Proximity interactome of TAZ (WWTR1) in human LX-2 hepatic stellate cells by BioID

TAZ (gene WWTR1) is a Hippo pathway transcriptional coactivator, related to YAP, that promotes hepatic stellate cell activation and liver fibrosis. LX-2 human hepatic stellate cells stably carried a doxycycline-inducible TAZ fused to the biotin ligase BirA, or BirA alone as a control. Proteins near the fusion were biotinylated in living cells, captured on streptavidin and identified by label-free mass spectrometry.

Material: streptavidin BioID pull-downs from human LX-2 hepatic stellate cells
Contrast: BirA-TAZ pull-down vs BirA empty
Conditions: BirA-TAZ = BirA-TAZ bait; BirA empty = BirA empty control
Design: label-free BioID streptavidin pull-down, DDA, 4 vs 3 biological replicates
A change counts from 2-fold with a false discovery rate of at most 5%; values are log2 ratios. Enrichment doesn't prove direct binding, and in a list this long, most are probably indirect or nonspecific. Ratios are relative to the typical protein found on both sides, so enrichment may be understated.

Of 1082 proteins tested, 226 were enriched.

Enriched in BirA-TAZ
gene	name	log2_fold_change	q
CCDC85C	Coiled-coil domain-containing protein 85C	+5.5	7e-07
KIAA1217	Sickle tail protein homolog	+5.4	5e-06
SEC24B	Protein transport protein Sec24B	+4.5	0.0007
NCOR2	Nuclear receptor corepressor 2	+4.5	1e-05
PARD3B	Partitioning defective 3 homolog B	+4.5	3e-06
YWHAE	14-3-3 protein epsilon	+4.2	7e-06
GIGYF2	GRB10-interacting GYF protein 2	+4.1	7e-07
LIMD1	LIM domain-containing protein 1	+4.0	0.0001
UTRN	Utrophin	+3.9	4e-05
ARHGAP29	Rho GTPase-activating protein 29	+3.9	7e-05
BMP2K	BMP-2-inducible protein kinase	+3.8	0.0001
TMOD3	Tropomodulin-3	+3.4	0.0002
MAGI1	Membrane-associated guanylate kinase, WW and PDZ domain-containing protein 1	+3.4	0.0008
TJP1	Tight junction protein 1	+3.0	2e-06
TXNL1	Thioredoxin-like protein 1	+2.8	7e-07
TJP2	Tight junction protein 2	+2.8	3e-06
TAOK1	Serine/threonine-protein kinase TAO1	+2.7	0.02
PABPC1/PABPC3	Polyadenylate-binding protein 1	+2.6	3e-05
HSPA5	Endoplasmic reticulum chaperone BiP	+2.6	0.001
EIF4G2	Eukaryotic translation initiation factor 4 gamma 2	+2.6	4e-05
ERBIN	Erbin	+2.6	7e-07
NF2	Merlin	+2.6	0.005
VCPIP1	Deubiquitinating protein VCPIP1	+2.5	0.0003
YAP1	Transcriptional coactivator YAP1	+2.5	4e-05
PDIA3	Protein disulfide-isomerase A3	+2.5	0.0001
VCL	Vinculin	+2.4	0.0002
CKAP5	Cytoskeleton-associated protein 5	+2.4	0.0007
RPL35	Large ribosomal subunit protein uL29	+2.4	0.0001
YWHAB	14-3-3 protein beta/alpha	+2.3	0.001
CC2D1A	Coiled-coil and C2 domain-containing protein 1A	+2.3	0.0003
JUN	Transcription factor Jun	+2.3	5e-06
RANBP2	E3 SUMO-protein ligase RanBP2	+2.3	1e-05
STAT3	Signal transducer and activator of transcription 3	+2.2	0.0007
DNMBP	Dynamin-binding protein	+2.2	0.005
DAB2	Disabled homolog 2	+2.1	3e-06
SMARCA4	SWI/SNF-related matrix-associated actin-dependent regulator of chromatin subfamily A member 4	+2.1	0.0005
ERC1	ELKS/Rab6-interacting/CAST family member 1	+2.1	1e-05
FLI1	Friend leukemia integration 1 transcription factor	+2.1	6e-05
RPL26	Large ribosomal subunit protein uL24	+2.1	0.05
CBL	E3 ubiquitin-protein ligase CBL	+2.1	0.003
KLC1	Kinesin light chain 1	+2.1	0.01
ITSN1	Intersectin-1	+2.0	0.004
PDLIM5	PDZ and LIM domain protein 5	+2.0	1e-06
PC	Pyruvate carboxylase, mitochondrial	+2.0	9e-05
HSPH1	Heat shock protein 105 kDa	+2.0	0.002
ATXN2	Ataxin-2	+1.9	0.002
PHLDB2	Pleckstrin homology-like domain family B member 2	+1.9	0.004
WIPI2	WD repeat domain phosphoinositide-interacting protein 2	+1.9	0.001
PEAK1	Inactive tyrosine-protein kinase PEAK1	+1.9	3e-05
ELP4	Elongator complex protein 4	+1.8	0.0002
STRN3	Striatin-3	+1.8	0.0005
CCP110	Centriolar coiled-coil protein of 110 kDa	+1.8	0.0005
POLR1G	DNA-directed RNA polymerase I subunit RPA34	+1.8	0.002
PICALM	Phosphatidylinositol-binding clathrin assembly protein	+1.8	4e-05
PPIB	Peptidyl-prolyl cis-trans isomerase B	+1.7	0.0005
GSDME	Gasdermin-E	+1.7	0.0007
FILIP1L	Filamin A-interacting protein 1-like	+1.7	1e-05
TAF7	Transcription initiation factor TFIID subunit 7	+1.6	0.002
AP2B1	AP-2 complex subunit beta	+1.6	0.007
CEP131	Centrosomal protein of 131 kDa	+1.6	0.0002
CCN1	CCN family member 1	+1.5	0.003
TAB2	TGF-beta-activated kinase 1 and MAP3K7-binding protein 2	+1.5	4e-05
WIPI1	WD repeat domain phosphoinositide-interacting protein 1	+1.5	0.0001
BAG3	BAG family molecular chaperone regulator 3	+1.5	0.0008
EPS15L1	Epidermal growth factor receptor substrate 15-like 1	+1.5	2e-05
CYLD	Ubiquitin carboxyl-terminal hydrolase CYLD	+1.5	0.008
TGFB1I1	Transforming growth factor beta-1-induced transcript 1 protein	+1.5	0.0003
TRIP6	Thyroid receptor-interacting protein 6	+1.5	3e-05
NSA2	Ribosome biogenesis protein NSA2 homolog	+1.5	0.007
UBAP2L	Ubiquitin-associated protein 2-like	+1.4	2e-05
YTHDF2	YTH domain-containing family protein 2	+1.4	0.006
HSPA8	Heat shock cognate 71 kDa protein	+1.4	2e-05
CIP2A	Protein CIP2A	+1.4	3e-05
CCT2	T-complex protein 1 subunit beta	+1.4	0.001
ARGLU1	Arginine and glutamate-rich protein 1	+1.4	0.02
RPL37	Large ribosomal subunit protein eL37	+1.4	0.004
RPL27A	Large ribosomal subunit protein uL15	+1.4	0.0001
TCF20	Transcription factor 20	+1.4	0.0003
SKA3	Spindle and kinetochore-associated protein 3	+1.3	0.001
RPL36	Large ribosomal subunit protein eL36	+1.3	0.01
RPL21	Large ribosomal subunit protein eL21	+1.3	0.002
UBAP2	Ubiquitin-associated protein 2	+1.3	4e-05
ATXN2L	Ataxin-2-like protein	+1.3	0.0001
SQSTM1	Sequestosome-1	+1.3	0.009
ARFGAP1	ADP-ribosylation factor GTPase-activating protein 1	+1.3	0.008
NUP214	Nuclear pore complex protein Nup214	+1.3	0.0002
DLG1	Disks large homolog 1	+1.3	0.0005
HSPA1B/HSPA1A	Heat shock 70 kDa protein 1B	+1.3	6e-05
RBM27	RNA-binding protein 27	+1.3	4e-05
PRR16	Protein Largen	+1.3	0.002
CPSF3	Cleavage and polyadenylation specificity factor subunit 3	+1.3	0.002
MRTFB	Myocardin-related transcription factor B	+1.2	0.0006
RPL12	Large ribosomal subunit protein uL11	+1.2	0.03
RPS6	Small ribosomal subunit protein eS6	+1.2	0.002
NEDD1	Protein NEDD1	+1.2	0.0002
RPN1	Dolichyl-diphosphooligosaccharide--protein glycosyltransferase subunit 1	+1.2	0.0005
CTIF	CBP80/20-dependent translation initiation factor	+1.2	0.0004
RPL29	Large ribosomal subunit protein eL29	+1.2	0.004
NSFL1C	NSFL1 cofactor p47	+1.2	0.001
RPS23	Small ribosomal subunit protein uS12	+1.2	0.01
SYDE1	Rho GTPase-activating protein SYDE1	+1.2	0.04
PPP2R2A	Serine/threonine-protein phosphatase 2A 55 kDa regulatory subunit B alpha isoform	+1.1	0.002
KANK2	KN motif and ankyrin repeat domain-containing protein 2	+1.1	0.0002
RPL23A	Large ribosomal subunit protein uL23	+1.1	0.0002
RPL32	Large ribosomal subunit protein eL32	+1.1	0.007
CCT8	T-complex protein 1 subunit theta	+1.1	0.006
CLINT1	Clathrin interactor 1	+1.1	0.0003
NOP56	Nucleolar protein 56	+1.1	0.0006
TLN1	Talin-1	+1.1	0.0009
RPL8	Large ribosomal subunit protein uL2	+1.1	0.002
AGFG1	Arf-GAP domain and FG repeat-containing protein 1	+1.1	0.002
POLR1F	DNA-directed RNA polymerase I subunit RPA43	+1.1	0.02
RPL7A	Large ribosomal subunit protein eL8	+1.1	0.003
RPL34	Large ribosomal subunit protein eL34	+1.1	0.04
RRP1B	Ribosomal RNA processing protein 1 homolog B	+1.1	9e-05
RSL1D1	Ribosomal L1 domain-containing protein 1	+1.1	0.006
RACK1	Small ribosomal subunit protein RACK1	+1.1	0.002
RPL15	Large ribosomal subunit protein eL15	+1.1	0.001
H1-3	Histone H1.3	+1.1	0.001
PRRC2A	Protein PRRC2A	+1.1	0.0002
FAM91A1	Protein FAM91A1	+1.1	0.01
UPF1	Regulator of nonsense transcripts 1	+1.0	0.02
ABLIM1	Actin-binding LIM protein 1	+1.0	0.0003
RASA1	Ras GTPase-activating protein 1	+1.0	0.008
CTNND1	Catenin delta-1	+1.0	0.0004
RPL4	Large ribosomal subunit protein uL4	+1.0	0.0003
SPDL1	Protein Spindly	+1.0	0.006

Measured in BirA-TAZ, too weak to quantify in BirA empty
gene_name	protein	replicates_detected
WWTR1	WW domain-containing transcription regulator protein 1	4/4
AMOTL2	Angiomotin-like protein 2	4/4
TP53BP2	Apoptosis-stimulating of p53 protein 2	4/4
AMOTL1	Angiomotin-like protein 1	4/4
MPDZ	Multiple PDZ domain protein	4/4
AMOT	Angiomotin	4/4
TEAD1	Transcriptional enhancer factor TEF-1	4/4
PARD3	Partitioning defective 3 homolog	4/4
TNRC6A	Trinucleotide repeat-containing gene 6A protein	4/4
ARID1A	AT-rich interactive domain-containing protein 1A	4/4
LATS2	Serine/threonine-protein kinase LATS2	4/4
RASSF8	Ras association domain-containing protein 8	4/4
JMJD1C	Probable JmjC domain-containing histone demethylation protein 2C	4/4
ARID1B	AT-rich interactive domain-containing protein 1B	4/4
RBM14	RNA-binding protein 14	4/4
TNRC6B	Trinucleotide repeat-containing gene 6B protein	4/4
KEAP1	Kelch-like ECH-associated protein 1	4/4
CEP85	Centrosomal protein of 85 kDa	4/4
PALS1	Protein PALS1	4/4
NUP98	Nuclear pore complex protein Nup98-Nup96	4/4
PATJ	InaD-like protein	4/4
DVL2	Segment polarity protein dishevelled homolog DVL-2	4/4
RAPGEF6	Rap guanine nucleotide exchange factor 6	4/4
ARID5B	AT-rich interactive domain-containing protein 5B	4/4
NME2/NME2P1	Nucleoside diphosphate kinase B	4/4
SEC16A	Protein transport protein Sec16A	4/4
NCOA6	Nuclear receptor coactivator 6	4/4
SEC24A	Protein transport protein Sec24A	4/4
PPP1R13L	RelA-associated inhibitor	4/4
SCRIB	Protein scribble homolog	4/4
CGN	Cingulin	4/4
PATL1	Protein PAT1 homolog 1	4/4
CNOT2	CCR4-NOT transcription complex subunit 2	4/4
SIPA1L3	Signal-induced proliferation-associated 1-like protein 3	4/4
IRAK1	Interleukin-1 receptor-associated kinase 1	4/4
IRS2	Insulin receptor substrate 2	4/4
NHERF2	Na(+)/H(+) exchange regulatory cofactor NHE-RF2	4/4
TEAD3	Transcriptional enhancer factor TEF-5	4/4
FUBP3	Far upstream element-binding protein 3	4/4
SMARCE1	SWI/SNF-related matrix-associated actin-dependent regulator of chromatin subfamily E member 1	4/4
YWHAQ	14-3-3 protein theta	4/4
ARHGEF18	Rho guanine nucleotide exchange factor 18	4/4
SMARCC2	SWI/SNF complex subunit SMARCC2	4/4
BCAR3	Breast cancer anti-estrogen resistance protein 3	4/4
SH3RF1	E3 ubiquitin-protein ligase SH3RF1	4/4
AHDC1	Transcription factor Gibbin	4/4
RC3H1	Roquin-1	4/4
IRS1	Insulin receptor substrate 1	4/4
DLG5	Disks large homolog 5	4/4
RASSF7	Ras association domain-containing protein 7	4/4
KLF5	Krueppel-like factor 5	4/4
DCP1B	mRNA-decapping enzyme 1B	4/4
SEC31A	Protein transport protein Sec31A	4/4
STAM2	Signal transducing adapter molecule 2	4/4
BUB1B	Mitotic checkpoint serine/threonine-protein kinase BUB1 beta	4/4
LZTS3	Leucine zipper putative tumor suppressor 3	4/4
AURKAIP1	Small ribosomal subunit protein mS38	4/4
CPSF7	Cleavage and polyadenylation specificity factor subunit 7	4/4
PGAM5	Serine/threonine-protein phosphatase PGAM5, mitochondrial	4/4
GOPC	Golgi-associated PDZ and coiled-coil motif-containing protein	4/4
LATS1	Serine/threonine-protein kinase LATS1	4/4
ITSN2	Intersectin-2	4/4
SMARCA2	SWI/SNF-related matrix-associated actin-dependent regulator of chromatin subfamily A member 2	4/4
BCAR1	Breast cancer anti-estrogen resistance protein 1	4/4
EP400	E1A-binding protein p400	4/4
ADAMTS1	A disintegrin and metalloproteinase with thrombospondin motifs 1	4/4
AGO2	Protein argonaute-2	4/4
STRN4	Striatin-4	4/4
CNOT1	CCR4-NOT transcription complex subunit 1	4/4
TAB3	TGF-beta-activated kinase 1 and MAP3K7-binding protein 3	4/4
CRTC3	CREB-regulated transcription coactivator 3	4/4
CNOT11	CCR4-NOT transcription complex subunit 11	4/4
PDCD6IP	Programmed cell death 6-interacting protein	4/4
ALDH3A2	Aldehyde dehydrogenase family 3 member A2	4/4
PFN2	Profilin-2	4/4
TNS3	Tensin-3	4/4
PTPN23	Tyrosine-protein phosphatase non-receptor type 23	4/4
FGF2	Fibroblast growth factor 2	4/4
TRIM33	E3 ubiquitin-protein ligase TRIM33	4/4
PSMD6	26S proteasome non-ATPase regulatory subunit 6	4/4
MAML1	Mastermind-like protein 1	4/4
RAPGEF2	Rap guanine nucleotide exchange factor 2	4/4
WDR46	WD repeat-containing protein 46	4/4
CPEB4	Cytoplasmic polyadenylation element-binding protein 4	4/4
PRRC2B	Protein PRRC2B	4/4
HNRNPM	Heterogeneous nuclear ribonucleoprotein M	4/4
INPPL1	Phosphatidylinositol 3,4,5-trisphosphate 5-phosphatase 2	4/4
BCAS3	BCAS3 microtubule associated cell migration factor	4/4
CEP192	Centrosomal protein of 192 kDa	4/4
PYGB	Glycogen phosphorylase, brain form	4/4
CALU	Calumenin	4/4
KIF14	Kinesin-like protein KIF14	4/4
KHSRP	Far upstream element-binding protein 2	4/4
PPP2R3A	Serine/threonine-protein phosphatase 2A regulatory subunit B'' subunit alpha	4/4
STK3	Serine/threonine-protein kinase 3	4/4
PCM1	Pericentriolar material 1 protein	4/4
VDAC3	Non-selective voltage-gated ion channel VDAC3	4/4
QKI	KH domain-containing RNA-binding protein QKI	4/4
APBB1	Amyloid beta precursor protein binding family B member 1	4/4

The enriched proteins include the angiomotins, LATS2, NF2, LIMD1, TEAD1 and TEAD3, together with junctional and polarity proteins such as TJP1, TJP2, PARD3 and MPDZ. Chromatin regulators also appear, including the SWI/SNF subunits ARID1A and SMARCA2 and the corepressor NCOR2, consistent with TAZ's nuclear role, and 14-3-3 epsilon (YWHAE), which binds phosphorylated TAZ to hold it in the cytoplasm. Labelling reflects proximity to an overexpressed fusion, not necessarily direct binding.